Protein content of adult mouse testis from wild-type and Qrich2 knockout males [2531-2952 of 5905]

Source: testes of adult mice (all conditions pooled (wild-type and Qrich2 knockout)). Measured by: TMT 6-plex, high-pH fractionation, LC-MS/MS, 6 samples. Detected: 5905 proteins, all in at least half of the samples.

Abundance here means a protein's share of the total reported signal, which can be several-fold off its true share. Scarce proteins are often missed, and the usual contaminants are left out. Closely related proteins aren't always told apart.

Ctsa – Lysosomal protective protein  97 ppm
Diaph2 – Protein diaphanous homolog 2  97 ppm
Cnot3 – CCR4-NOT transcription complex subunit 3  97 ppm
Rpl18a – Large ribosomal subunit protein eL20  97 ppm
Map4k4 – Mitogen-activated protein kinase kinase kinase kinase 4  96 ppm
Eef1e1 – Eukaryotic translation elongation factor 1 epsilon-1  96 ppm
Hectd4 – HECT domain E3 ubiquitin protein ligase 4  96 ppm
Angel1 – Protein angel homolog 1  96 ppm
Dcaf7 – DDB1- and CUL4-associated factor 7  96 ppm
Efcab6 – EF-hand calcium-binding domain-containing protein 6  96 ppm
Clpp – ATP-dependent Clp protease proteolytic subunit, mitochondrial  96 ppm
Pank2 – Pantothenate kinase 2, mitochondrial  96 ppm
Itsn1 – Intersectin-1  96 ppm
Wdr26 – WD repeat-containing protein 26  96 ppm
Rtf1 – RNA polymerase-associated protein RTF1 homolog  96 ppm
Sdsl – Serine dehydratase-like  96 ppm
Cfap251 – Cilia- and flagella-associated protein 251  96 ppm
Iws1 – Protein IWS1 homolog  96 ppm
Lama5 – Laminin subunit alpha-5  96 ppm
Zwint – Outer kinetochore KNL1 complex subunit ZWINT  96 ppm
Nfatc2ip – NFATC2-interacting protein  96 ppm
Xpot – Exportin-T  96 ppm
Poldip3 – Polymerase delta-interacting protein 3  96 ppm
Mnat1 – CDK-activating kinase assembly factor MAT1  96 ppm
Elp2 – Elongator complex protein 2  95 ppm
Ssbp1 – Single-stranded DNA-binding protein, mitochondrial  95 ppm
Atp2b1 – Plasma membrane calcium-transporting ATPase 1  95 ppm
Snrpd3 – Small nuclear ribonucleoprotein Sm D3  95 ppm
Tmem87a – Transmembrane protein 87A  95 ppm
Tomm5 – Mitochondrial import receptor subunit TOM5 homolog  95 ppm
Strada – STE20-related kinase adapter protein alpha  95 ppm
Cimap1a – Ciliary microtubule associated protein 1A  95 ppm
Hmgb4 – High mobility group protein B4  95 ppm
Pacs2 – Phosphofurin acidic cluster sorting protein 2  95 ppm
Oard1 – ADP-ribose glycohydrolase OARD1  95 ppm
Hsbp1 – Heat shock factor-binding protein 1  95 ppm
Bola2 – BolA-like protein 2  95 ppm
Iqcb1 – IQ calmodulin-binding motif-containing protein 1  95 ppm
Akap8 – A-kinase anchor protein 8  95 ppm
Prc1 – Protein regulator of cytokinesis 1  95 ppm
Cdc34 – Ubiquitin-conjugating enzyme E2 R1  95 ppm
Dtd1 – D-aminoacyl-tRNA deacylase 1  95 ppm
Dnajb6 – DnaJ homolog subfamily B member 6  94 ppm
Acad11 – Acyl-CoA dehydrogenase family member 11  94 ppm
Rpl4 – Large ribosomal subunit protein uL4  94 ppm
Cdk1 – Cyclin-dependent kinase 1  94 ppm
Pwwp3b – PWWP domain-containing DNA repair factor 3B  94 ppm
Lgals8 – Galectin-8  94 ppm
Dnal1 – Dynein axonemal light chain 1  94 ppm
Dus3l – tRNA-dihydrouridine(47) synthase [NAD(P)(+)]-like  94 ppm
Pigs – GPI-anchor transamidase component PIGS  94 ppm
Actl7a – Actin-like protein 7A  94 ppm
Dync2li1 – Cytoplasmic dynein 2 light intermediate chain 1  94 ppm
Cadm1 – Cell adhesion molecule 1  94 ppm
Ufm1 – Ubiquitin-fold modifier 1  94 ppm
Nif3l1 – NIF3-like protein 1  94 ppm
Cutc – Copper homeostasis protein cutC homolog  94 ppm
Rnf123 – E3 ubiquitin-protein ligase RNF123  94 ppm
Ttc1 – Tetratricopeptide repeat protein 1  94 ppm
Zdhhc13 – Palmitoyltransferase ZDHHC13  93 ppm
Comt – Catechol O-methyltransferase  93 ppm
Nt5dc1 – 5'-nucleotidase domain-containing protein 1  93 ppm
Taf15 – TAF15 RNA polymerase II, TATA box binding protein (TBP)-associated factor  93 ppm
Brd2 – Bromodomain-containing protein 2  93 ppm
Tbk1 – Serine/threonine-protein kinase TBK1  93 ppm
Ndufs6 – NADH dehydrogenase [ubiquinone] iron-sulfur protein 6, mitochondrial  93 ppm
Phlpp1 – PH domain leucine-rich repeat-containing protein phosphatase 1  93 ppm
Ift52 – Intraflagellar transport protein 52 homolog  93 ppm
Ift43 – Intraflagellar transport protein 43 homolog  93 ppm
Raver1 – Ribonucleoprotein PTB-binding 1  93 ppm
Cox7a2l – Cytochrome c oxidase subunit 7A2-like, mitochondrial  93 ppm
Snap23 – Synaptosomal-associated protein 23  93 ppm
Heatr1 – HEAT repeat-containing protein 1  93 ppm
Tex12 – Testis-expressed protein 12  93 ppm
Timm8b – Mitochondrial import inner membrane translocase subunit Tim8 B  93 ppm
Fnta – Protein farnesyltransferase/geranylgeranyltransferase type-1 subunit alpha  93 ppm
Rps26 – Small ribosomal subunit protein eS26  93 ppm
Gamt – Guanidinoacetate N-methyltransferase  93 ppm
Espl1 – Separin  93 ppm
Eif6 – Eukaryotic translation initiation factor 6  93 ppm
Ascc3 – Activating signal cointegrator 1 complex subunit 3  92 ppm
Necap2 – Adaptin ear-binding coat-associated protein 2  92 ppm
Gtf2a2 – Transcription initiation factor IIA subunit 2  92 ppm
Smg6 – Telomerase-binding protein EST1A  92 ppm
Qki – KH domain-containing RNA-binding protein QKI  92 ppm
Ctr9 – RNA polymerase-associated protein CTR9 homolog  92 ppm
Dnajb4 – DnaJ homolog subfamily B member 4  92 ppm
Nkiras2 – NF-kappa-B inhibitor-interacting Ras-like protein 2  92 ppm
Idh3g – Isocitrate dehydrogenase [NAD] subunit gamma 1, mitochondrial  92 ppm
Adissp – Adipose-secreted signaling protein  92 ppm
Rab11fip1 – Rab11 family-interacting protein 1  92 ppm
Mrps9 – Small ribosomal subunit protein uS9m  92 ppm
Pigt – GPI-anchor transamidase component PIGT  92 ppm
Macrod1 – ADP-ribose glycohydrolase MACROD1  92 ppm
Parva – Alpha-parvin  92 ppm
Kctd14 – Potassium channel tetramerisation domain containing 14  91 ppm
Ccdc134 – Coiled-coil domain-containing protein 134  91 ppm
Ppig – Peptidyl-prolyl cis-trans isomerase G  91 ppm
Hsdl1 – Inactive hydroxysteroid dehydrogenase-like protein 1  91 ppm
Znf318 – Zinc finger protein 318  91 ppm
Rab8a – Ras-related protein Rab-8A  91 ppm
Acad12 – Acyl-Coenzyme A dehydrogenase family, member 12  91 ppm
Stk4 – Serine/threonine-protein kinase 4  91 ppm
Dnajc9 – DnaJ homolog subfamily C member 9  91 ppm
Ift80 – Intraflagellar transport protein 80 homolog  91 ppm
Sar1b – Small COPII coat GTPase SAR1B  91 ppm
Csk – Tyrosine-protein kinase CSK  90 ppm
Eif3k – Eukaryotic translation initiation factor 3 subunit K  90 ppm
Crk – Adapter molecule crk  90 ppm
Ep400 – E1A-binding protein p400  90 ppm
Mtnap1 – Mitochondrial nucleoid-associated protein 1  90 ppm
Minpp1 – Multiple inositol polyphosphate phosphatase 1  90 ppm
Setd3 – Actin-histidine N-methyltransferase  90 ppm
Unc45a – Protein unc-45 homolog A  90 ppm
Nup188 – Nucleoporin NUP188  90 ppm
Cnot10 – CCR4-NOT transcription complex subunit 10  90 ppm
Lypd11 – Ly6/PLAUR domain containing 11  90 ppm
Hormad1 – HORMA domain-containing protein 1  90 ppm
Nmral1 – NmrA-like family domain-containing protein 1  90 ppm
Ndufb3 – NADH dehydrogenase [ubiquinone] 1 beta subcomplex subunit 3  90 ppm
Ica1l – Islet cell autoantigen 1-like protein  90 ppm
Myo1b – Unconventional myosin-Ib  90 ppm
Apex1 – DNA repair nuclease/redox regulator APEX1  90 ppm
Kdm1a – Lysine-specific histone demethylase 1A  90 ppm
Thoc1 – THO complex subunit 1  90 ppm
Aars2 – Alanine--tRNA ligase, mitochondrial  90 ppm
Utrn – Utrophin  90 ppm
Spg7 – Mitochondrial inner membrane m-AAA protease component paraplegin  89 ppm
Spag4 – Sperm-associated antigen 4 protein  89 ppm
Bola3 – BolA-like protein 3  89 ppm
Rprd2 – Regulation of nuclear pre-mRNA domain-containing protein 2  89 ppm
Tex9 – Testis-expressed protein 9  89 ppm
Ate1 – Arginyl-tRNA--protein transferase 1  89 ppm
Pfdn6 – Prefoldin subunit 6  89 ppm
Agpat4 – 1-acyl-sn-glycerol-3-phosphate acyltransferase delta  89 ppm
Tsga8 – Testis-specific gene A8 protein  89 ppm
Wapl – Wings apart-like protein homolog  89 ppm
Cox7a2 – Cytochrome c oxidase subunit 7A2, mitochondrial  89 ppm
Ift46 – Intraflagellar transport protein 46 homolog  89 ppm
Fmod – Fibromodulin  89 ppm
Spata18 – Mitochondria-eating protein  89 ppm
Camk4 – Calcium/calmodulin-dependent protein kinase type IV  89 ppm
Cpne3 – Copine-3  89 ppm
Cfap74 – Cilia- and flagella-associated protein 74  89 ppm
Lhpp – Phospholysine phosphohistidine inorganic pyrophosphate phosphatase  89 ppm
Mettl26 – Methyltransferase-like 26  89 ppm
Snx12 – Sorting nexin-12  88 ppm
Npm3 – Nucleoplasmin-3  88 ppm
Lars2 – Probable leucine--tRNA ligase, mitochondrial  88 ppm
Mea1 – Male-enhanced antigen 1  88 ppm
Nmd3 – 60S ribosomal export protein NMD3  88 ppm
Mdp1 – Magnesium-dependent phosphatase 1  88 ppm
Ltn1 – E3 ubiquitin-protein ligase listerin  88 ppm
Hsf5 – Heat shock factor protein 5  88 ppm
Pbp2 – Phosphatidylethanolamine-binding protein 2  88 ppm
Stoml2 – Stomatin-like protein 2, mitochondrial  88 ppm
Sardh – Sarcosine dehydrogenase, mitochondrial  88 ppm
Asph – Aspartyl/asparaginyl beta-hydroxylase  88 ppm
Nudcd1 – NudC domain-containing protein 1  88 ppm
Aasdhppt – L-aminoadipate-semialdehyde dehydrogenase-phosphopantetheinyl transferase  88 ppm
Gmppa – Mannose-1-phosphate guanylyltransferase regulatory subunit alpha  88 ppm
Arhgef1 – Rho guanine nucleotide exchange factor 1  88 ppm
Nhlrc2 – NHL repeat-containing protein 2  88 ppm
Hacl1 – 2-hydroxyacyl-CoA lyase 1  87 ppm
Prpf40b – Pre-mRNA-processing factor 40 homolog B  87 ppm
Arih2 – E3 ubiquitin-protein ligase ARIH2  87 ppm
Tp53bp1 – TP53-binding protein 1  87 ppm
Banf2 – Barrier-to-autointegration factor-like protein  87 ppm
Mtmr9 – Myotubularin-related protein 9  87 ppm
Arhgap17 – Rho GTPase-activating protein 17  87 ppm
Q3TQI7 – Splicing factor C9orf78 homolog  87 ppm
Ptges2 – Prostaglandin E synthase 2  87 ppm
Nedd4l – E3 ubiquitin-protein ligase NEDD4-like  87 ppm
1700020N01Rik – RIKEN cDNA 1700020N01 gene  87 ppm
Trim33 – E3 ubiquitin-protein ligase TRIM33  87 ppm
Zpbp2 – Zona pellucida-binding protein 2  87 ppm
Cluap1 – Clusterin-associated protein 1  87 ppm
Cdc73 – Parafibromin  87 ppm
Cyb5b – Cytochrome b5 type B  87 ppm
Arpc1b – Actin-related protein 2/3 complex subunit 1B  86 ppm
Agps – Alkyldihydroxyacetonephosphate synthase, peroxisomal  86 ppm
FAM120A – Constitutive coactivator of PPAR-gamma-like protein 1  86 ppm
Gaa – Lysosomal alpha-glucosidase  86 ppm
Myh2/Myh8/Myh1/… – Myosin-2  86 ppm
Tmod3 – Tropomodulin-3  86 ppm
Dusp3 – Dual specificity protein phosphatase 3  86 ppm
Hsd17b11 – Estradiol 17-beta-dehydrogenase 11  86 ppm
Iqcd – Dynein regulatory complex protein 10  86 ppm
Rmdn3 – Regulator of microtubule dynamics protein 3  86 ppm
Serpinf2 – Alpha-2-antiplasmin  86 ppm
Sntb2 – Beta-2-syntrophin  86 ppm
Fn3krp – Ketosamine-3-kinase  86 ppm
Pdlim7 – PDZ and LIM domain protein 7  85 ppm
Tbl3 – Transducin beta-like protein 3  85 ppm
Sgsh – N-sulfoglucosamine sulfohydrolase  85 ppm
Yrdc – Threonylcarbamoyl-AMP synthase  85 ppm
4930544G11Rik – RIKEN cDNA 4930544G11 gene  85 ppm
Micos13 – MICOS complex subunit MIC13  85 ppm
P4ha1 – Prolyl 4-hydroxylase subunit alpha-1  85 ppm
Ppp1r12c – Protein phosphatase 1 regulatory subunit 12C  85 ppm
Shroom3 – Protein Shroom3  85 ppm
Wasf2 – Actin-binding protein WASF2  85 ppm
Ldhd – Probable D-lactate dehydrogenase, mitochondrial  85 ppm
H3c2/H3c1 – Histone H3.2  85 ppm
Abracl – Costars family protein ABRACL  85 ppm
Sugp1 – SURP and G-patch domain-containing protein 1  85 ppm
Magea13 – MAGE family member A13  85 ppm
Supv3l1 – ATP-dependent RNA helicase SUPV3L1, mitochondrial  85 ppm
Tpd52 – Tumor protein D52  85 ppm
Herc1 – HECT-type E3 ubiquitin transferase  85 ppm
Bsdc1 – BSD domain-containing protein 1  85 ppm
Ptma – Prothymosin alpha  85 ppm
Dock6 – Dedicator of cytokinesis protein 6  85 ppm
Seh1l – Nucleoporin SEH1  84 ppm
Stambp – STAM-binding protein  84 ppm
Mgarp – Protein MGARP  84 ppm
Sec24b – SEC24 homolog B, COPII coat complex component  84 ppm
Arfgef1 – Brefeldin A-inhibited guanine nucleotide-exchange protein 1  84 ppm
Eipr1 – EARP and GARP complex-interacting protein 1  84 ppm
Spag8 – Sperm-associated antigen 8  84 ppm
Prr27 – Proline rich 27  84 ppm
Adgb – Androglobin  84 ppm
Tasor – Protein TASOR  84 ppm
Otud4 – OTU domain-containing protein 4  84 ppm
Cnpy3 – Protein canopy homolog 3  84 ppm
Gnpat – Dihydroxyacetone phosphate acyltransferase  84 ppm
Cog8 – Conserved oligomeric Golgi complex subunit 8  84 ppm
Txnrd2 – Thioredoxin reductase 2, mitochondrial  84 ppm
Znf207 – BUB3-interacting and GLEBS motif-containing protein ZNF207  84 ppm
Ankrd17 – Ankyrin repeat domain-containing protein 17  84 ppm
Igkv6-25 – Immunoglobulin kappa chain variable 6-25  84 ppm
Dctn6 – Dynactin subunit 6  83 ppm
Rpl6 – Large ribosomal subunit protein eL6  83 ppm
Arl6 – ADP-ribosylation factor-like protein 6  83 ppm
Inpp5a – Inositol polyphosphate-5-phosphatase A  83 ppm
Carhsp1 – Calcium-regulated heat stable protein 1  83 ppm
Syne3 – Nesprin-3  83 ppm
Taf6 – Transcription initiation factor TFIID subunit 6  83 ppm
Syce2 – Synaptonemal complex central element protein 2  83 ppm
Mapk14 – Mitogen-activated protein kinase 14  83 ppm
Wdr18 – WD repeat-containing protein 18  83 ppm
Tom1l2 – TOM1-like protein 2  83 ppm
F2 – Prothrombin  83 ppm
Rab5b – Ras-related protein Rab-5B  83 ppm
Atp5mj – ATP synthase F(0) complex subunit j, mitochondrial  83 ppm
Gna11 – Guanine nucleotide-binding protein subunit alpha-11  83 ppm
Ctdp1 – RNA polymerase II subunit A C-terminal domain phosphatase  83 ppm
Skic2 – Superkiller complex protein 2  83 ppm
Cimip2a – Ciliary microtubule inner protein 2A  83 ppm
Thoc5 – THO complex subunit 5 homolog  83 ppm
Ntpcr – Cancer-related nucleoside-triphosphatase homolog  83 ppm
Mtmr2 – Phosphatidylinositol-3,5-bisphosphate 3-phosphatase MTMR2  83 ppm
Slc39a7 – Zinc transporter SLC39A7  83 ppm
Scamp3 – Secretory carrier-associated membrane protein 3  83 ppm
Bnip1 – Vesicle transport protein SEC20  83 ppm
Tbata – Protein TBATA  82 ppm
Casc3 – Protein CASC3  82 ppm
Rpl28 – Large ribosomal subunit protein eL28  82 ppm
Sat2 – Thialysine N-epsilon-acetyltransferase  82 ppm
Kifbp – KIF-binding protein  82 ppm
Col18a1 – Collagen alpha-1(XVIII) chain  82 ppm
Nup50 – Nuclear pore complex protein Nup50  82 ppm
Hist1h2aa – Histone H2A  82 ppm
Ppcs – Phosphopantothenate--cysteine ligase  82 ppm
Synj2bp – Synaptojanin-2-binding protein  82 ppm
Poldip2 – Polymerase delta-interacting protein 2  82 ppm
Acot2 – Acyl-coenzyme A thioesterase 2, mitochondrial  82 ppm
Cenpe – Centromere-associated protein E  82 ppm
Nf1 – Neurofibromin  82 ppm
Thada – tRNA (32-2'-O)-methyltransferase regulator THADA  82 ppm
Sorbs3 – Vinexin  82 ppm
Prss42 – Serine protease 42  82 ppm
Mapk9 – Mitogen-activated protein kinase 9  82 ppm
Rps21 – Small ribosomal subunit protein eS21  82 ppm
Rab35 – Ras-related protein Rab-35  81 ppm
Dcaf5 – DDB1- and CUL4-associated factor 5  81 ppm
Tnik – Traf2 and NCK-interacting protein kinase  81 ppm
Cpsf3 – Cleavage and polyadenylation specificity factor subunit 3  81 ppm
Ftl1 – Ferritin light chain 1  81 ppm
Nrbp1 – Nuclear receptor-binding protein  81 ppm
Kiaa1328 – Protein hinderin  81 ppm
Tbc1d5 – TBC1 domain family member 5  81 ppm
Rbm3 – RNA-binding protein 3  81 ppm
Aldoart1 – Fructose-bisphosphate aldolase  81 ppm
Bloc1s1 – Biogenesis of lysosome-related organelles complex 1 subunit 1  81 ppm
Axdnd1 – Axonemal dynein light chain domain-containing protein 1  81 ppm
Mcam – Cell surface glycoprotein MUC18  81 ppm
Racgap1 – Rac GTPase-activating protein 1  81 ppm
Thnsl2 – Threonine synthase-like 2  81 ppm
Tars3 – Threonine--tRNA ligase 2, cytoplasmic  81 ppm
H2az2/H2az1 – Histone H2A.V  81 ppm
Dot1l – Histone-lysine N-methyltransferase, H3 lysine-79 specific  81 ppm
Selenos – Selenoprotein S  81 ppm
Lrrc57 – Leucine-rich repeat-containing protein 57  81 ppm
Abi1 – Abl interactor 1  81 ppm
Hspa1a/Hspa1b – Heat shock 70 kDa protein 1A  81 ppm
Cfdp1 – Craniofacial development protein 1  81 ppm
Gng12 – Guanine nucleotide-binding protein G(I)/G(S)/G(O) subunit gamma-12  81 ppm
Rala – Ras-related protein Ral-A  81 ppm
Marcks – Myristoylated alanine-rich C-kinase substrate  80 ppm
Eif2b5 – Translation initiation factor eIF2B subunit epsilon  80 ppm
Vasp – Vasodilator-stimulated phosphoprotein  80 ppm
Pds5b – Sister chromatid cohesion protein PDS5 homolog B  80 ppm
Lmf2 – Lipase maturation factor 2  80 ppm
Saysd1 – SAYSvFN domain-containing protein 1  80 ppm
Slc25a21 – Mitochondrial 2-oxodicarboxylate carrier  80 ppm
Timm13 – Mitochondrial import inner membrane translocase subunit Tim13  80 ppm
Dpm1 – Dolichol-phosphate mannosyltransferase subunit 1  80 ppm
Polr2c – DNA-directed RNA polymerase II subunit RPB3  80 ppm
Flii – Protein flightless-1 homolog  80 ppm
Golm2 – Protein GOLM2  80 ppm
Wdr47 – WD repeat-containing protein 47  80 ppm
Spaca9 – Sperm acrosome-associated protein 9  80 ppm
Strn – Striatin  80 ppm
Ctnna2 – Catenin alpha-2  80 ppm
Trmt1 – tRNA (guanine(26)-N(2))-dimethyltransferase  80 ppm
Rnmt – mRNA cap guanine-N(7) methyltransferase  80 ppm
Arhgef6 – Rho guanine nucleotide exchange factor 6  80 ppm
Psmg2 – Proteasome assembly chaperone 2  80 ppm
Larp4 – La-related protein 4  80 ppm
Uba52 – Ubiquitin-ribosomal protein eL40 fusion protein  80 ppm
Gm21627 – Predicted gene, 21627  80 ppm
Pdp1 – [Pyruvate dehydrogenase [acetyl-transferring]]-phosphatase 1, mitochondrial  80 ppm
Ppat – Amidophosphoribosyltransferase  80 ppm
Nop58 – Nucleolar protein 58  80 ppm
Snap29 – Synaptosomal-associated protein 29  80 ppm
Tdp1 – Tyrosyl-DNA phosphodiesterase 1  79 ppm
Usp8 – Ubiquitin carboxyl-terminal hydrolase 8  79 ppm
Ddrgk1 – DDRGK domain-containing protein 1  79 ppm
Xpo4 – Exportin-4  79 ppm
Knstrn – Small kinetochore-associated protein  79 ppm
Znf428 – Zinc finger protein 428  79 ppm
Gga1 – ADP-ribosylation factor-binding protein GGA1  79 ppm
Thoc3 – THO complex subunit 3  79 ppm
Rpl29 – Large ribosomal subunit protein eL29  79 ppm
Wdr5 – WD repeat-containing protein 5  79 ppm
Faf1 – FAS-associated factor 1  79 ppm
Eif2b2 – Translation initiation factor eIF2B subunit beta  79 ppm
Il4i1 – L-amino-acid oxidase  79 ppm
Vps26b – Vacuolar protein sorting-associated protein 26B  79 ppm
Trmt5 – tRNA (guanine(37)-N(1))-methyltransferase  79 ppm
Arpc5 – Actin-related protein 2/3 complex subunit 5  79 ppm
Qsox1 – Sulfhydryl oxidase 1  79 ppm
Uap1l1 – UDP-N-acetylhexosamine pyrophosphorylase-like protein 1  79 ppm
Znf541 – Zinc finger protein 541  79 ppm
Aak1 – AP2-associated protein kinase 1  79 ppm
Get3 – ATPase GET3  79 ppm
Ubac2 – Ubiquitin-associated domain-containing protein 2  79 ppm
Eif2b4 – Translation initiation factor eIF2B subunit delta  78 ppm
Rnf213 – E3 ubiquitin-protein ligase RNF213  78 ppm
Get4 – Golgi to ER traffic protein 4 homolog  78 ppm
Crip2 – Cysteine-rich protein 2  78 ppm
Tmem97 – Sigma intracellular receptor 2  78 ppm
Dynlt2 – Dynein light chain Tctex-type protein 2  78 ppm
Preb – Guanine nucleotide-exchange factor SEC12  78 ppm
Ybx1 – Y-box-binding protein 1  78 ppm
Nosip – Nitric oxide synthase-interacting protein  78 ppm
Gcna – Germ cell nuclear acidic protein  78 ppm
Osbpl1a – Oxysterol-binding protein-related protein 1  78 ppm
Myo9b – Unconventional myosin-IXb  78 ppm
Smcp – Sperm mitochondrial-associated cysteine-rich protein  78 ppm
Aldh5a1 – Succinate-semialdehyde dehydrogenase, mitochondrial  78 ppm
Cdc40 – Pre-mRNA-processing factor 17  78 ppm
Zscan21 – Zinc finger and SCAN domain-containing protein 21  78 ppm
Zc3h13 – Zinc finger CCCH domain-containing protein 13  78 ppm
Mvp – Major vault protein  78 ppm
Aarsd1 – Alanyl-tRNA editing protein Aarsd1  77 ppm
Cst12 – Cystatin-12  77 ppm
Ptpn11 – Tyrosine-protein phosphatase non-receptor type 11  77 ppm
Pck2 – Phosphoenolpyruvate carboxykinase [GTP], mitochondrial  77 ppm
Tpx2 – Targeting protein for Xklp2  77 ppm
Sec23b – Protein transport protein Sec23B  77 ppm
Mrpl37 – Large ribosomal subunit protein mL37  77 ppm
Ralgapb – Ral GTPase-activating protein subunit beta  77 ppm
Prpf31 – U4/U6 small nuclear ribonucleoprotein Prp31  77 ppm
Mcmbp – Mini-chromosome maintenance complex-binding protein  77 ppm
Mfap1b/Mfap1a – Microfibrillar-associated protein 1B  77 ppm
Ggh – Gamma-glutamyl hydrolase  77 ppm
Nup160 – Nuclear pore complex protein Nup160  77 ppm
Rpl13 – Large ribosomal subunit protein eL13  77 ppm
Nup37 – Nucleoporin Nup37  77 ppm
Rps15 – Small ribosomal subunit protein uS19  77 ppm
Fbln5 – Fibulin-5  77 ppm
Mri1 – Methylthioribose-1-phosphate isomerase  77 ppm
Mrpl49 – Large ribosomal subunit protein mL49  77 ppm
Nop9 – Nucleolar protein 9  77 ppm
Adpgk – ADP-dependent glucokinase  77 ppm
Ercc3 – General transcription and DNA repair factor IIH helicase/translocase subunit XPB  77 ppm
Chmp1a – Charged multivesicular body protein 1a  77 ppm
Tbp/Tbpl2 – TATA-box-binding protein  77 ppm
Cfap91 – Cilia- and flagella-associated protein 91  77 ppm
Vma22 – Vacuolar ATPase assembly protein VMA22  77 ppm
Dzip1 – Cilium assembly protein DZIP1  76 ppm
Pithd1 – PITH domain-containing protein 1  76 ppm
Pudp – Pseudouridine-5'-phosphatase  76 ppm
Arhgdib – Rho GDP-dissociation inhibitor 2  76 ppm
Htra2 – Serine protease HTRA2, mitochondrial  76 ppm
Camk2d – Calcium/calmodulin-dependent protein kinase type II subunit delta  76 ppm
D1Pas1 – Putative ATP-dependent RNA helicase Pl10  76 ppm
Wdtc1 – WD and tetratricopeptide repeats protein 1  76 ppm
Rras – Ras-related protein R-Ras  76 ppm
Mttp – Microsomal triglyceride transfer protein large subunit  76 ppm
Ppp1r9b – Neurabin-2  76 ppm
Gas2l1 – GAS2-like protein 1  76 ppm
Triobp – TRIO and F-actin-binding protein  76 ppm
Mgst1 – Microsomal glutathione S-transferase 1  76 ppm
Agrn – Agrin  76 ppm
Cage1 – Cancer-associated gene 1 protein homolog  76 ppm
Il1rap – Interleukin-1 receptor accessory protein  76 ppm
Trim27 – Zinc finger protein RFP  76 ppm
Tmsb15l – Thymosin beta 15b like  76 ppm
Tm9sf5 – Transmembrane 9 superfamily member  76 ppm
Atg4b – Cysteine protease ATG4B  76 ppm
Cers3 – Ceramide synthase 3  76 ppm
Ank2 – Ankyrin 2, brain  76 ppm
Kbtbd8 – Kelch repeat and BTB domain-containing protein 8  75 ppm
Wdr54 – WD repeat-containing protein 54  75 ppm
Tox4 – TOX high mobility group box family member 4  75 ppm
Nfu1 – NFU1 iron-sulfur cluster scaffold homolog, mitochondrial  75 ppm
Znf622 – Cytoplasmic 60S subunit biogenesis factor ZNF622  75 ppm
Taf7l2 – Taf7l2  75 ppm
Baiap2 – BAR/IMD domain-containing adapter protein 2  75 ppm